# Proteins co-purifying with FLAG-tagged wild-type SpCas9 in human HEK293T cells

HEK293T cells were transfected with FLAG-tagged wild-type Cas9 from Streptococcus pyogenes or with an empty FLAG vector. Two days later, anti-FLAG immunoprecipitates were compared. Cas9 is a bacterial RNA-guided nuclease that is widely used for genome editing. The study proposes that the host E3 ligase adaptor Keap1, which normally recognises an ETGE motif in NRF2, binds Cas9 and targets it for degradation.

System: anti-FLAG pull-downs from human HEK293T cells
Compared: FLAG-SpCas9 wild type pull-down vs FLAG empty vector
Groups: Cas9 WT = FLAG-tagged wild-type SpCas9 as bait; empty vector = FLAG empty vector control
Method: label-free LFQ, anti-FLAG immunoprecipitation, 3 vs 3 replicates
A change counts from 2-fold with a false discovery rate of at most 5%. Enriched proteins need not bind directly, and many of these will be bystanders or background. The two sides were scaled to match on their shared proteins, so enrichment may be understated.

Of 743 proteins tested, 196 were enriched.

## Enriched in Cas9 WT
{"gene": "POLA1", "protein name": "DNA polymerase alpha catalytic subunit", "fold": "55×"}
{"gene": "DHX30", "protein name": "ATP-dependent RNA helicase DHX30", "fold": "33×"}
{"gene": "NOP2", "protein name": "28S rRNA (cytosine(4447)-C(5))-methyltransferase", "fold": "20×"}
{"gene": "RBM28", "protein name": "RNA-binding protein 28", "fold": "18×"}
{"gene": "RRP1B", "protein name": "Ribosomal RNA processing protein 1 homolog B", "fold": "16×"}
{"gene": "RPL32", "protein name": "Large ribosomal subunit protein eL32", "fold": "15×"}
{"gene": "POLRMT", "protein name": "DNA-directed RNA polymerase, mitochondrial", "fold": "12×"}
{"gene": "DDX27", "protein name": "Probable ATP-dependent RNA helicase DDX27", "fold": "12×"}
{"gene": "GRWD1", "protein name": "Glutamate-rich WD repeat-containing protein 1", "fold": "12×"}
{"gene": "NVL", "protein name": "Nuclear valosin-containing protein-like", "fold": "12×"}
{"gene": "NOC3L", "protein name": "Nucleolar complex protein 3 homolog", "fold": "10×"}
{"gene": "POP1", "protein name": "Ribonucleases P/MRP protein subunit POP1", "fold": "9.9×"}
{"gene": "RPL30", "protein name": "Large ribosomal subunit protein eL30", "fold": "9.8×"}
{"gene": "RPLP1", "protein name": "Large ribosomal subunit protein P1", "fold": "9.5×"}
{"gene": "RPL9", "protein name": "Large ribosomal subunit protein uL6", "fold": "9.5×"}
{"gene": "RPL18A", "protein name": "Large ribosomal subunit protein eL20", "fold": "9.5×"}
{"gene": "TRMT1L", "protein name": "tRNA (guanine(27)-N(2))-dimethyltransferase", "fold": "9.4×"}
{"gene": "RPL31", "protein name": "Large ribosomal subunit protein eL31", "fold": "9.2×"}
{"gene": "RPL3", "protein name": "Large ribosomal subunit protein uL3", "fold": "9.1×"}
{"gene": "RPL13A/RPL13AP3", "protein name": "Large ribosomal subunit protein uL13", "fold": "9×"}
{"gene": "RPL13", "protein name": "Large ribosomal subunit protein eL13", "fold": "9×"}
{"gene": "RPL14", "protein name": "Large ribosomal subunit protein eL14", "fold": "8.9×"}
{"gene": "RPL15", "protein name": "Large ribosomal subunit protein eL15", "fold": "8.9×"}
{"gene": "RPL5", "protein name": "Large ribosomal subunit protein uL18", "fold": "8.8×"}
{"gene": "DDX24", "protein name": "ATP-dependent RNA helicase DDX24", "fold": "8.5×"}
{"gene": "RRS1", "protein name": "Ribosome biogenesis regulatory protein homolog", "fold": "8.4×"}
{"gene": "RPL28", "protein name": "Large ribosomal subunit protein eL28", "fold": "8.1×"}
{"gene": "RPL6", "protein name": "Large ribosomal subunit protein eL6", "fold": "7.9×"}
{"gene": "DDX18", "protein name": "ATP-dependent RNA helicase DDX18", "fold": "7.9×"}
{"gene": "RPL35A", "protein name": "Large ribosomal subunit protein eL33", "fold": "7.9×"}
{"gene": "RPL7A", "protein name": "Large ribosomal subunit protein eL8", "fold": "7.8×"}
{"gene": "RPL11", "protein name": "Large ribosomal subunit protein uL5", "fold": "7.7×"}
{"gene": "RPL27", "protein name": "Large ribosomal subunit protein eL27", "fold": "7.4×"}
{"gene": "RPL19", "protein name": "Large ribosomal subunit protein eL19", "fold": "7.4×"}
{"gene": "RPL4", "protein name": "Large ribosomal subunit protein uL4", "fold": "7.4×"}
{"gene": "BOP1", "protein name": "Ribosome biogenesis protein BOP1", "fold": "7.3×"}
{"gene": "RPL12", "protein name": "Large ribosomal subunit protein uL11", "fold": "7.2×"}
{"gene": "DHX37", "protein name": "Probable ATP-dependent RNA helicase DHX37", "fold": "7.2×"}
{"gene": "RPL10A", "protein name": "Large ribosomal subunit protein uL1", "fold": "7.1×"}
{"gene": "EBNA1BP2", "protein name": "Probable rRNA-processing protein EBP2", "fold": "7.1×"}
{"gene": "RPLP2", "protein name": "Large ribosomal subunit protein P2", "fold": "7.1×"}
{"gene": "RPL36", "protein name": "Large ribosomal subunit protein eL36", "fold": "7×"}
{"gene": "RCN2", "protein name": "Reticulocalbin-2", "fold": "7×"}
{"gene": "YBX3", "protein name": "Y-box-binding protein 3", "fold": "6.9×"}
{"gene": "RPL27A", "protein name": "Large ribosomal subunit protein uL15", "fold": "6.9×"}
{"gene": "RPL8", "protein name": "Large ribosomal subunit protein uL2", "fold": "6.9×"}
{"gene": "RSL1D1", "protein name": "Ribosomal L1 domain-containing protein 1", "fold": "6.9×"}
{"gene": "RPLP0/RPLP0P6", "protein name": "Large ribosomal subunit protein uL10", "fold": "6.9×"}
{"gene": "DHX57", "protein name": "Putative ATP-dependent RNA helicase DHX57", "fold": "6.8×"}
{"gene": "RPL7", "protein name": "Large ribosomal subunit protein uL30", "fold": "6.8×"}
{"gene": "NIFK", "protein name": "MKI67 FHA domain-interacting nucleolar phosphoprotein", "fold": "6.7×"}
{"gene": "PPAN", "protein name": "Suppressor of SWI4 1 homolog", "fold": "6.7×"}
{"gene": "RPL17", "protein name": "Large ribosomal subunit protein uL22", "fold": "6.7×"}
{"gene": "RPL18", "protein name": "Large ribosomal subunit protein eL18", "fold": "6.7×"}
{"gene": "RPL21", "protein name": "Large ribosomal subunit protein eL21", "fold": "6.7×"}
{"gene": "DDX10", "protein name": "Probable ATP-dependent RNA helicase DDX10", "fold": "6.7×"}
{"gene": "RPL22", "protein name": "Large ribosomal subunit protein eL22", "fold": "6.6×"}
{"gene": "RPL10", "protein name": "Large ribosomal subunit protein uL16", "fold": "6.3×"}
{"gene": "H1-10", "protein name": "Histone H1.10", "fold": "6.3×"}
{"gene": "FTSJ3", "protein name": "pre-rRNA 2'-O-ribose RNA methyltransferase FTSJ3", "fold": "6.2×"}
{"gene": "GNL3", "protein name": "Guanine nucleotide-binding protein-like 3", "fold": "6.2×"}
{"gene": "CAPRIN1", "protein name": "Caprin-1", "fold": "6.1×"}
{"gene": "RPL24", "protein name": "Large ribosomal subunit protein eL24", "fold": "6×"}
{"gene": "AFG2A", "protein name": "ATPase family gene 2 protein homolog A", "fold": "5.7×"}
{"gene": "ZC3HAV1", "protein name": "Zinc finger CCCH-type antiviral protein 1", "fold": "5.5×"}
{"gene": "RPS19", "protein name": "Small ribosomal subunit protein eS19", "fold": "5.3×"}
{"gene": "RPS3A", "protein name": "Small ribosomal subunit protein eS1", "fold": "5.3×"}
{"gene": "FBL", "protein name": "rRNA 2'-O-methyltransferase fibrillarin", "fold": "5.2×"}
{"gene": "YBX1", "protein name": "Y-box-binding protein 1", "fold": "5.2×"}
{"gene": "HSP90AB1", "protein name": "Heat shock protein HSP 90-beta", "fold": "5.2×"}
{"gene": "LYAR", "protein name": "Cell growth-regulating nucleolar protein", "fold": "5.1×"}
{"gene": "RPL26L1/RPL26", "protein name": "Ribosomal protein uL24-like", "fold": "5.1×"}
{"gene": "IGF2BP1", "protein name": "Insulin-like growth factor 2 mRNA-binding protein 1", "fold": "5×"}
{"gene": "RPS13", "protein name": "Small ribosomal subunit protein uS15", "fold": "4.9×"}
{"gene": "HSP90AA1", "protein name": "Heat shock protein HSP 90-alpha", "fold": "4.9×"}
{"gene": "RPS6", "protein name": "Small ribosomal subunit protein eS6", "fold": "4.8×"}
{"gene": "RRP15", "protein name": "RRP15-like protein", "fold": "4.8×"}
{"gene": "RPL23A", "protein name": "Large ribosomal subunit protein uL23", "fold": "4.7×"}
{"gene": "DDX56", "protein name": "Probable ATP-dependent RNA helicase DDX56", "fold": "4.6×"}
{"gene": "RPS11", "protein name": "Small ribosomal subunit protein uS17", "fold": "4.6×"}
{"gene": "BRIX1", "protein name": "Ribosome biogenesis protein BRX1 homolog", "fold": "4.6×"}
{"gene": "G3BP2", "protein name": "Ras GTPase-activating protein-binding protein 2", "fold": "4.5×"}
{"gene": "H1-2", "protein name": "Histone H1.2", "fold": "4.5×"}
{"gene": "GTPBP4", "protein name": "GTP-binding protein 4", "fold": "4.4×"}
{"gene": "RPS15A", "protein name": "Small ribosomal subunit protein uS8", "fold": "4.4×"}
{"gene": "RPS23", "protein name": "Small ribosomal subunit protein uS12", "fold": "4.4×"}
{"gene": "HSPA8", "protein name": "Heat shock cognate 71 kDa protein", "fold": "4.3×"}
{"gene": "RPS17", "protein name": "Small ribosomal subunit protein eS17", "fold": "4.3×"}
{"gene": "RPS8", "protein name": "Small ribosomal subunit protein eS8", "fold": "4.3×"}
{"gene": "MRM3", "protein name": "rRNA methyltransferase 3, mitochondrial", "fold": "4.3×"}
{"gene": "RRP12", "protein name": "RRP12-like protein", "fold": "4.1×"}
{"gene": "RPS24", "protein name": "Small ribosomal subunit protein eS24", "fold": "4.1×"}
{"gene": "RPS4X", "protein name": "Small ribosomal subunit protein eS4, X isoform", "fold": "4×"}
{"gene": "RPS10/RPS10P5", "protein name": "Small ribosomal subunit protein eS10", "fold": "4×"}
{"gene": "GNL2", "protein name": "Nucleolar GTP-binding protein 2", "fold": "3.9×"}
{"gene": "NCL", "protein name": "Nucleolin", "fold": "3.8×"}
{"gene": "RPS26/RPS26P11", "protein name": "Small ribosomal subunit protein eS26", "fold": "3.8×"}
{"gene": "RPS9", "protein name": "Small ribosomal subunit protein uS4", "fold": "3.8×"}
{"gene": "TRMT6", "protein name": "tRNA (adenine(58)-N(1))-methyltransferase non-catalytic subunit TRM6", "fold": "3.7×"}
{"gene": "RPS12", "protein name": "Small ribosomal subunit protein eS12", "fold": "3.7×"}
{"gene": "WDR36", "protein name": "WD repeat-containing protein 36", "fold": "3.7×"}
{"gene": "RPS7", "protein name": "Small ribosomal subunit protein eS7", "fold": "3.6×"}
{"gene": "NPM1", "protein name": "Nucleophosmin", "fold": "3.6×"}
{"gene": "EXOSC9", "protein name": "Exosome complex component RRP45", "fold": "3.5×"}
{"gene": "EXOSC6", "protein name": "Exosome complex component MTR3", "fold": "3.5×"}
{"gene": "RPS16", "protein name": "Small ribosomal subunit protein uS9", "fold": "3.4×"}
{"gene": "EIF6", "protein name": "Eukaryotic translation initiation factor 6", "fold": "3.4×"}
{"gene": "MYBBP1A", "protein name": "Myb-binding protein 1A", "fold": "3.4×"}
{"gene": "HNRNPA1L3", "protein name": "Heterogeneous nuclear ribonucleoprotein A1-like 3", "fold": "3.4×"}
{"gene": "EXOSC4", "protein name": "Exosome complex component RRP41", "fold": "3.4×"}
{"gene": "RPS15", "protein name": "Small ribosomal subunit protein uS19", "fold": "3.2×"}
{"gene": "RPS3", "protein name": "Small ribosomal subunit protein uS3", "fold": "3.2×"}
{"gene": "RPS14", "protein name": "Small ribosomal subunit protein uS11", "fold": "3.2×"}
{"gene": "NOP56", "protein name": "Nucleolar protein 56", "fold": "3.1×"}
{"gene": "ILF2", "protein name": "Interleukin enhancer-binding factor 2", "fold": "3.1×"}
{"gene": "PES1", "protein name": "Pescadillo homolog", "fold": "3.1×"}
{"gene": "RPS25", "protein name": "Small ribosomal subunit protein eS25", "fold": "3.1×"}
{"gene": "RPS20", "protein name": "Small ribosomal subunit protein uS10", "fold": "3.1×"}
{"gene": "SRSF5", "protein name": "Serine/arginine-rich splicing factor 5", "fold": "3.1×"}
{"gene": "RPS18", "protein name": "Small ribosomal subunit protein uS13", "fold": "3.1×"}
{"gene": "RRBP1", "protein name": "Ribosome-binding protein 1", "fold": "3.1×"}
{"gene": "WDR3", "protein name": "WD repeat-containing protein 3", "fold": "3×"}
{"gene": "RPS2", "protein name": "Small ribosomal subunit protein uS5", "fold": "3×"}
{"gene": "EXOSC8", "protein name": "Exosome complex component RRP43", "fold": "2.9×"}
{"gene": "RPS5", "protein name": "Small ribosomal subunit protein uS7", "fold": "2.9×"}
{"gene": "DDX21", "protein name": "Nucleolar RNA helicase 2", "fold": "2.9×"}
{"gene": "RPL35", "protein name": "Large ribosomal subunit protein uL29", "fold": "2.9×"}
{"gene": "HNRNPA0", "protein name": "Heterogeneous nuclear ribonucleoprotein A0", "fold": "2.8×"}
{"gene": "ILF3", "protein name": "Interleukin enhancer-binding factor 3", "fold": "2.8×"}
{"gene": "TRIM28", "protein name": "Transcription intermediary factor 1-beta", "fold": "2.8×"}
{"gene": "LARP7", "protein name": "La-related protein 7", "fold": "2.7×"}
{"gene": "RPL37A", "protein name": "Large ribosomal subunit protein eL43", "fold": "2.7×"}
{"gene": "STAU1", "protein name": "Double-stranded RNA-binding protein Staufen homolog 1", "fold": "2.6×"}
{"gene": "RPL23", "protein name": "Large ribosomal subunit protein uL14", "fold": "2.6×"}
{"gene": "DHX9", "protein name": "ATP-dependent RNA helicase A", "fold": "2.5×"}
{"gene": "CIRBP", "protein name": "Cold-inducible RNA-binding protein", "fold": "2.5×"}
{"gene": "CDC5L", "protein name": "Cell division cycle 5-like protein", "fold": "2.5×"}
{"gene": "SYNCRIP", "protein name": "Heterogeneous nuclear ribonucleoprotein Q", "fold": "2.4×"}
{"gene": "ZFR", "protein name": "Zinc finger RNA-binding protein", "fold": "2.4×"}
{"gene": "WDR12", "protein name": "Ribosome biogenesis protein WDR12", "fold": "2.4×"}
{"gene": "SRP9", "protein name": "Signal recognition particle 9 kDa protein", "fold": "2.4×"}
{"gene": "HNRNPM", "protein name": "Heterogeneous nuclear ribonucleoprotein M", "fold": "2.4×"}
{"gene": "GPATCH4", "protein name": "G patch domain-containing protein 4", "fold": "2.4×"}
{"gene": "RCL1", "protein name": "RNA 3'-terminal phosphate cyclase-like protein", "fold": "2.4×"}
{"gene": "H2AC14/H2AC12/H2AJ/…", "protein name": "Histone H2A type 1-J", "fold": "2.3×"}
{"gene": "UTP18", "protein name": "U3 small nucleolar RNA-associated protein 18 homolog", "fold": "2.3×"}
{"gene": "RRP1", "protein name": "Ribosomal RNA processing protein 1 homolog A", "fold": "2.3×"}
{"gene": "HNRNPR", "protein name": "Heterogeneous nuclear ribonucleoprotein R", "fold": "2.3×"}
{"gene": "GNL3L", "protein name": "Guanine nucleotide-binding protein-like 3-like protein", "fold": "2.3×"}
{"gene": "NAT10", "protein name": "RNA cytidine acetyltransferase", "fold": "2.3×"}
{"gene": "NOP58", "protein name": "Nucleolar protein 58", "fold": "2.3×"}
{"gene": "PYM1", "protein name": "Partner of Y14 and mago", "fold": "2.2×"}
{"gene": "RUVBL2", "protein name": "RuvB-like 2", "fold": "2.2×"}
{"gene": "RUVBL1", "protein name": "RuvB-like 1", "fold": "2.2×"}
{"gene": "HNRNPU", "protein name": "Heterogeneous nuclear ribonucleoprotein U", "fold": "2.1×"}
{"gene": "BMS1", "protein name": "Ribosome biogenesis protein BMS1 homolog", "fold": "2.1×"}
{"gene": "PNO1", "protein name": "RNA-binding protein PNO1", "fold": "2.1×"}
{"gene": "XRN2", "protein name": "5'-3' exoribonuclease 2", "fold": "2.1×"}
{"gene": "SRPK1", "protein name": "SRSF protein kinase 1", "fold": "2.1×"}
{"gene": "G3BP1", "protein name": "Ras GTPase-activating protein-binding protein 1", "fold": "2×"}
{"gene": "DDX54", "protein name": "ATP-dependent RNA helicase DDX54", "fold": "2×"}
{"gene": "MTREX", "protein name": "Exosome RNA helicase MTR4", "fold": "2×"}
{"gene": "LARP1", "protein name": "La-related protein 1", "fold": "2×"}

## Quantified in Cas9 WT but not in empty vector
{"symbol": "PPP6R3", "protein name": "Serine/threonine-protein phosphatase 6 regulatory subunit 3", "replicates detected": "3/3"}
{"symbol": "PTDSS1", "protein name": "Phosphatidylserine synthase 1", "replicates detected": "3/3"}
{"symbol": "PWP1", "protein name": "Periodic tryptophan protein 1 homolog", "replicates detected": "3/3"}
{"symbol": "CHLSN", "protein name": "Protein cholesin", "replicates detected": "3/3"}
{"symbol": "RPL7L1", "protein name": "Ribosomal protein uL30-like", "replicates detected": "3/3"}
{"symbol": "ARGLU1", "protein name": "Arginine and glutamate-rich protein 1", "replicates detected": "3/3"}
{"symbol": "H1-0", "protein name": "Histone H1.0", "replicates detected": "3/3"}
{"symbol": "CMSS1", "protein name": "Protein CMSS1", "replicates detected": "3/3"}
{"symbol": "TRA2A", "protein name": "Transformer-2 protein homolog alpha", "replicates detected": "3/3"}
{"symbol": "RPL36AL/RPL36A", "protein name": "Ribosomal protein eL42-like", "replicates detected": "3/3"}
{"symbol": "DDX31", "protein name": "ATP-dependent DNA helicase DDX31", "replicates detected": "3/3"}
{"symbol": "SNRPA", "protein name": "U1 small nuclear ribonucleoprotein A", "replicates detected": "3/3"}
{"symbol": "SURF6", "protein name": "Surfeit locus protein 6", "replicates detected": "3/3"}
{"symbol": "EXOSC3", "protein name": "Exosome complex component RRP40", "replicates detected": "3/3"}
{"symbol": "ZNF768", "protein name": "Zinc finger protein 768", "replicates detected": "3/3"}
{"symbol": "NOC2L", "protein name": "Nucleolar complex protein 2 homolog", "replicates detected": "3/3"}
{"symbol": "TFB1M", "protein name": "Dimethyladenosine transferase 1, mitochondrial", "replicates detected": "3/3"}
{"symbol": "DPM1", "protein name": "Dolichol-phosphate mannosyltransferase subunit 1", "replicates detected": "3/3"}
{"symbol": "TRMT61A", "protein name": "tRNA (adenine(58)-N(1))-methyltransferase catalytic subunit TRMT61A", "replicates detected": "3/3"}
{"symbol": "DNAJB6", "protein name": "DnaJ homolog subfamily B member 6", "replicates detected": "3/3"}
{"symbol": "EXOSC1", "protein name": "Exosome complex component CSL4", "replicates detected": "3/3"}
{"symbol": "KNOP1", "protein name": "Lysine-rich nucleolar protein 1", "replicates detected": "3/3"}
{"symbol": "MRPS16", "protein name": "Small ribosomal subunit protein bS16m", "replicates detected": "3/3"}
{"symbol": "GTF3C4", "protein name": "General transcription factor 3C polypeptide 4", "replicates detected": "3/3"}
{"symbol": "NOL12", "protein name": "Nucleolar protein 12", "replicates detected": "3/3"}
{"symbol": "CCDC137", "protein name": "Coiled-coil domain-containing protein 137", "replicates detected": "3/3"}
{"symbol": "MPHOSPH6", "protein name": "M-phase phosphoprotein 6", "replicates detected": "3/3"}
{"symbol": "CCDC59", "protein name": "Thyroid transcription factor 1-associated protein 26", "replicates detected": "3/3"}
{"symbol": "POLR1E", "protein name": "DNA-directed RNA polymerase I subunit RPA49", "replicates detected": "3/3"}
{"symbol": "PURA", "protein name": "Transcriptional activator protein Pur-alpha", "replicates detected": "3/3"}
{"symbol": "RPN1", "protein name": "Dolichyl-diphosphooligosaccharide--protein glycosyltransferase subunit 1", "replicates detected": "3/3"}
{"symbol": "DAXX", "protein name": "Death domain-associated protein 6", "replicates detected": "3/3"}
{"symbol": "DDX52", "protein name": "Probable ATP-dependent RNA helicase DDX52", "replicates detected": "3/3"}

Most of the enriched proteins are large ribosomal subunit proteins and nucleolar rRNA-processing factors such as NOP2, RRP1B, GRWD1, RRS1 and DDX helicases. Cas9 has a strongly positive, nucleic-acid-binding surface, so many of these proteins may be held to it through RNA rather than by direct contact. The bait itself does not appear, because only human sequences were searched.